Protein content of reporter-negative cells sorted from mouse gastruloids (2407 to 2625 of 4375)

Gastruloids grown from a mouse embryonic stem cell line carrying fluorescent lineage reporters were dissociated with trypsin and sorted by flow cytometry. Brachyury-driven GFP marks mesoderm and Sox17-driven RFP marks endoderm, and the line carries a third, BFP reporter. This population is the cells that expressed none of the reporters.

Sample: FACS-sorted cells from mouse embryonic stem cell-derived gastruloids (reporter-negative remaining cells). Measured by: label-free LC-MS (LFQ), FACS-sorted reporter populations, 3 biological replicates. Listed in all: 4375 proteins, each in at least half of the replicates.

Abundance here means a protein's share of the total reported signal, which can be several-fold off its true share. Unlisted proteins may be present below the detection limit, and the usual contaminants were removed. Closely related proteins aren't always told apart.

Map3k4 [O08648]: 30 ppm; Atp6v1d [P57746]: 30 ppm; Gstm1 [P10649]: 30 ppm; Kdm3a [Q6PCM1]: 30 ppm; Wls [Q6DID7]: 30 ppm; Drap1 [Q9D6N5]: 30 ppm; Dcaf8 [Q8N7N5]: 30 ppm; Efhd2 [Q9D8Y0]: 30 ppm; Gaa [P70699]: 30 ppm; Ghitm [Q91VC9]: 30 ppm; Gtf3c3 [Q3TMP1]: 30 ppm; Mrpl4 [Q9DCU6]: 30 ppm; Aurkb [O70126]: 30 ppm; Fam50a [Q9WV03]: 30 ppm; Ak4 [Q9WUR9]: 30 ppm; Vcpip1 [Q8CDG3]: 30 ppm; Ppp1r2 [Q9DCL8]: 29 ppm; Armc6 [Q8BNU0]: 29 ppm; Lsm8 [Q6ZWM4]: 29 ppm; Ttc5 [Q99LG4]: 29 ppm; Phax [Q9JJT9]: 29 ppm; Ncor1 [Q60974]: 29 ppm; Cdx2 [P43241]: 29 ppm; Sh3bgrl [Q9JJU8]: 29 ppm; Reep5 [Q9CQG4]: 29 ppm; Kras [P32883]: 29 ppm; Nedd4l [Q8CFI0]: 29 ppm, seen in 2 of 3.
Hmg20a [Q9DC33]: 29 ppm; Mcts1 [Q9DB27]: 29 ppm; Mrps26 [Q80ZS3]: 29 ppm; Tdp1 [Q8BJ37]: 29 ppm; Armc8 [Q9DBR3]: 29 ppm; Mrps34 [Q9JIK9]: 29 ppm; Appl1 [Q8K3H0]: 29 ppm; Dynll1 [P63168]: 29 ppm; Mrpl17 [Q9D8P4]: 29 ppm; Thoc3 [Q8VE80]: 29 ppm; Abcf3 [Q8K268]: 29 ppm; Ube2e3 [P52483]: 29 ppm; Yars2 [Q8BYL4]: 29 ppm; Blvrb [Q923D2]: 29 ppm; Hccs [P53702]: 29 ppm; Dcun1d5 [Q9CXV9]: 29 ppm; Pipox [Q9D826]: 29 ppm; Tnpo2 [Q99LG2]: 29 ppm; Pdcd10 [Q8VE70]: 29 ppm; Myo5a [Q99104]: 28 ppm; Naxe [Q8K4Z3]: 28 ppm; Tpmt [O55060]: 28 ppm; Setx [A2AKX3]: 28 ppm, seen in 2 of 3; Prrc1 [Q3UPH1]: 28 ppm; Dctn4 [Q8CBY8]: 28 ppm; Impdh1 [P50096]: 28 ppm; Leo1 [Q5XJE5]: 28 ppm.
Cdc42bpb [Q7TT50]: 28 ppm; Mapk8 [Q91Y86]: 28 ppm; Ep400 [Q8CHI8]: 28 ppm; Nfs1 [Q9Z1J3]: 28 ppm; Ntmt1 [Q8R2U4]: 28 ppm; Lactb2 [Q99KR3]: 28 ppm; Raf1 [Q99N57]: 28 ppm; Znf219 [Q6IQX8]: 28 ppm; Fdxr [Q61578]: 28 ppm; Tars2 [Q3UQ84]: 28 ppm; Aip [O08915]: 28 ppm; Bod1l [E9Q6J5]: 28 ppm; Timm8a1 [Q9WVA2]: 28 ppm; Gtf3c5 [Q8R2T8]: 28 ppm; Pc [Q05920]: 28 ppm; Nbn [Q9R207]: 28 ppm; Ank3 [S4R2J6]: 28 ppm; Mrpl47 [Q8K2Y7]: 28 ppm; H2ax [P27661]: 28 ppm; Epb41l5 [Q8BGS1]: 28 ppm; Plod3 [Q9R0E1]: 28 ppm; Tsg101 [Q61187]: 28 ppm; Dcaf1 [Q80TR8]: 27 ppm; Mdp1 [Q9D967]: 27 ppm; Sfswap [Q3USH5]: 27 ppm; Adi1 [Q99JT9]: 27 ppm; Cdca8 [Q8BHX3]: 27 ppm.
Lrrfip2 [Q91WK0]: 27 ppm; Rbm42 [Q91V81]: 27 ppm; Knop1 [Q9Z2Q2]: 27 ppm; Mrps35 [Q8BJZ4]: 27 ppm; Rbm5 [Q91YE7]: 27 ppm; Syne2 [Q6ZWQ0]: 27 ppm; Gak [Q99KY4]: 27 ppm; Kti12 [Q9D1R2]: 27 ppm; Maged2 [Q99PB4]: 27 ppm; Pcca [Q91ZA3]: 27 ppm; Gnpat [P98192]: 27 ppm; Ube3c [Q80U95]: 27 ppm; Nxt1 [Q9QZV9]: 27 ppm; Nsmce4a [G3XA30]: 27 ppm; Cog7 [Q3UM29]: 27 ppm; Efl1 [Q8C0D5]: 27 ppm; Ndufb8 [Q9D6J5]: 27 ppm; Usp34 [Q6ZQ93]: 27 ppm; Washc5 [Q8C2E7]: 27 ppm; Tdp2 [Q9JJX7]: 27 ppm; Vasp [P70460]: 27 ppm; Med24 [Q99K74]: 27 ppm; Rbpms2 [Q8VC52]: 27 ppm; Tmem167a [Q9CR64]: 27 ppm; Iws1 [Q8C1D8]: 27 ppm; Nfu1 [Q9QZ23]: 27 ppm; Arl2 [Q9D0J4]: 27 ppm.
Hmgcl [P38060]: 27 ppm; Snap47 [Q8R570]: 26 ppm; Coa7 [Q921H9]: 26 ppm; Mrpl2 [Q9D773]: 26 ppm; Atp6v0a1 [Q9Z1G4]: 26 ppm; Tln2 [Q71LX4]: 26 ppm; Sox3 [P53784]: 26 ppm; Plod2 [Q9R0B9]: 26 ppm; Acy1 [Q99JW2]: 26 ppm; Spg7 [Q3ULF4]: 26 ppm; Eefsec [Q9JHW4]: 26 ppm; Mrps28 [Q9CY16]: 26 ppm; Cep131 [Q62036]: 26 ppm; Sec24a [Q3U2P1]: 26 ppm; Lrp2 [A2ARV4]: 26 ppm; Spc25 [Q3UA16]: 26 ppm; Cops7b [Q8BV13]: 26 ppm; Ppp3cb [P48453]: 26 ppm; Yes1 [Q04736]: 26 ppm; Yipf5 [Q9EQQ2]: 26 ppm; Ckap2 [Q3V1H1]: 26 ppm; Arpc5 [Q9CPW4]: 26 ppm; Pycr1 [Q922W5]: 26 ppm; Gid8 [Q9D7M1]: 26 ppm; Vps53 [Q8CCB4]: 26 ppm; Abcg2 [Q7TMS5]: 26 ppm; Dna2 [Q6ZQJ5]: 26 ppm.
Tbce [Q8CIV8]: 26 ppm; Elavl2 [B1AXZ0]: 26 ppm; Pou2f1 [P25425]: 26 ppm; Cpd [O89001]: 26 ppm; Eci2 [Q9WUR2]: 26 ppm; Wbp2 [P97765]: 26 ppm; Dohh [Q99LN9]: 26 ppm; Ube2r2 [Q6ZWZ2]: 26 ppm; Ncoa3 [O09000]: 26 ppm; Cmtr1 [Q9DBC3]: 26 ppm; Hgh1 [Q8C3I8]: 26 ppm; Rab34 [Q64008]: 26 ppm; Gpatch4 [Q3TFK5]: 26 ppm; Pdxk [Q8K183]: 26 ppm; Zc3h4 [Q6ZPZ3]: 26 ppm; Dcp1a [Q91YD3]: 26 ppm; Tk1 [P04184]: 26 ppm; Lsm3 [P62311]: 26 ppm, seen in 2 of 3; Mrps25 [Q9D125]: 26 ppm; Rrp15 [Q9CYX7]: 26 ppm; Smc5 [Q8CG46]: 26 ppm; Stag1 [Q9D3E6]: 26 ppm; Phf23 [Q8BSN5]: 26 ppm; Kif20b [Q80WE4]: 26 ppm; Rap2b [P61226]: 26 ppm; Gclc [P97494]: 26 ppm; Nelfa [Q8BG30]: 26 ppm.
Agfg1 [Q8K2K6]: 26 ppm; Dctn5 [Q9QZB9]: 25 ppm; Smg6 [P61406]: 25 ppm; Nadk2 [Q8C5H8]: 25 ppm; Cog3 [Q8CI04]: 25 ppm; Pus10 [Q9D3U0]: 25 ppm; Gosr2 [O35166]: 25 ppm; Wdr48 [Q8BH57]: 25 ppm; Stxbp2 [Q64324]: 25 ppm; Tacc3 [Q9JJ11]: 25 ppm; Abracl [Q4KML4]: 25 ppm, seen in 2 of 3; Ccdc25 [Q78PG9]: 25 ppm; Wdr76 [A6PWY4]: 25 ppm; Nt5c3b [Q3UFY7]: 25 ppm; Cbl [P22682]: 25 ppm; Cfap20 [Q8BTU1]: 25 ppm; Kdelr1/Kdelr2 [Q99JH8]: 25 ppm; Lrba [Q9ESE1]: 25 ppm; Capn2 [O08529]: 25 ppm; Fntb [Q8K2I1]: 25 ppm; Znf462 [B1AWL2]: 25 ppm; Emc7 [Q9EP72]: 25 ppm; Aldh5a1 [Q8BWF0]: 25 ppm; Col18a1 [P39061]: 25 ppm; Cxadr [P97792]: 25 ppm; Usp19 [Q3UJD6]: 25 ppm; Ptk2 [P34152]: 25 ppm.
Prkdc [P97313]: 25 ppm; Rps19bp1 [Q8C6B9]: 25 ppm; Mtnd1 [P03888]: 25 ppm; Tmx2 [Q9D710]: 25 ppm; Mia2 [Q91ZV0]: 25 ppm; Rexo2 [Q9D8S4]: 25 ppm; Pfdn4 [E9Q6U4]: 25 ppm; Ctsb [P10605]: 25 ppm; Cpox [P36552]: 25 ppm; Slk [O54988]: 25 ppm; Thg1l [Q9CY52]: 25 ppm; Mpi [Q924M7]: 25 ppm; Ndufa6 [Q9CQZ5]: 25 ppm; Papss1 [Q60967]: 24 ppm; Pum2 [Q80U58]: 24 ppm; Ppil2 [Q9D787]: 24 ppm; Washc4 [Q3UMB9]: 24 ppm; Slu7 [Q8BHJ9]: 24 ppm; Cpsf4 [Q8BQZ5]: 24 ppm; Sdhd [Q9CXV1]: 24 ppm; Dbr1 [Q923B1]: 24 ppm; Utp25 [Q8BTT6]: 24 ppm; Ppp6r1 [Q7TSI3]: 24 ppm; Hirip3 [Q8BLH7]: 24 ppm; Bnip1 [Q6QD59]: 24 ppm; Rer1 [Q9CQU3]: 24 ppm; Pik3r4 [Q8VD65]: 24 ppm.
Larp4b [Q6A0A2]: 24 ppm; Sufu [Q9Z0P7]: 24 ppm; Patz1 [Q5NBY9]: 24 ppm.